Arabidopsis thaliana At5g55070, Dihydrolipoyllysine-residue succinyltransferase component of 2-oxoglutarate dehydrogenase complex 1, mitochondrial [Q9FLQ4]

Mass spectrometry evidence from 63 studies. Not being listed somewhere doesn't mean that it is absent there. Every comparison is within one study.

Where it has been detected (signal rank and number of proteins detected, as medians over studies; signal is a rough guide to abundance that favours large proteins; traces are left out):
* cell suspension culture	rank 280 of 4800 (1 study)
* leaf epidermis (Arabidopsis thaliana with Fusarium graminearum)	rank 280 of 3600 (1 study)
* leaf epidermis	rank 400 of 3700 (1 study)
* mature pollen	rank 420 of 3700 (1 study)
* rosette	rank 500 of 3800 (3 studies, 430 to 3700)
* cultured cells	rank 560 of 3500 (3 studies, 190 to 1100)
* whole plant	rank 730 of 4600 (5 studies, 410 to 1400)
* seedling	rank 710 of 3900 (18 studies, middle half 430 to 1100)
* embryo	rank 500 of 1900 (1 study)
* seed	rank 480 of 1400 (3 studies, 300 to 480)
* leaf	rank 730 of 2800 (11 studies, middle half 500 to 1000)
* shoot	rank 1000 of 4400 (5 studies, 880 to 2100)
* root	rank 1300 of 5700 (6 studies, 500 to 2700)
* dry seed	rank 1200 of 2800 (1 study)
* seedling (Arabidopsis thaliana with Actinacidiphila bryophytorum)	rank 1300 of 2400 (1 study)
* seedling (Arabidopsis thaliana with Actinacidiphila cocklensis)	rank 1300 of 2400 (1 study)

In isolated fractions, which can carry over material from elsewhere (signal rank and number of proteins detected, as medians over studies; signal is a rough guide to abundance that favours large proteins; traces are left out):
* pollen, mitochondria	rank 61 of 880 (1 study)
* chloroplasts	rank 240 of 3700 (1 study)
* leaf, ammonium sulfate fraction	rank 270 of 1300 (1 study)
* seed, polysomes	rank 720 of 5300 (1 study)
* leaf, cell wall	rank 520 of 2300 (1 study)
* seed, monosomes	rank 890 of 6300 (1 study)
* leaf, membranes	rank 650 of 2600 (1 study)
* cell suspension culture, soluble fraction	rank 1100 of 6000 (1 study)
* inflorescence, nuclei-enriched extract	rank 880 of 3200 (1 study)

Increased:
* G. diazotrophicus PAL5 volatiles (21 days) vs no volatiles, in roots of Arabidopsis thaliana seedlings: 2.2-fold (n=3)
* 150 mM NaCl for 2 days vs untreated, in Col-0, in seedlings of Arabidopsis thaliana Col-0: 1.5-fold (n=3)
* var1-1 mutant vs wild type, under cold stress at 12 °C, in whole Arabidopsis thaliana plants: 1.5-fold (n=3)

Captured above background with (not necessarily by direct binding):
* MTF BirA mitochondrial pull-down vs wild-type control pull-down, in streptavidin pull-downs of mitochondria from Arabidopsis thaliana root cell cultures: 2.1-fold (n=3)
* mRACE pull-down of MTF-labelled mitochondria vs wild-type negative control, root cultures, in mRACE affinity purifications from Arabidopsis thaliana root cultures: 2.1-fold (n=3)
* Turbo-FMT pull-down vs Turbo-YFP pull-down, in streptavidin pull-downs of biotinylated proteins from Arabidopsis thaliana seedlings: quantified only in Turbo-FMT (n=3)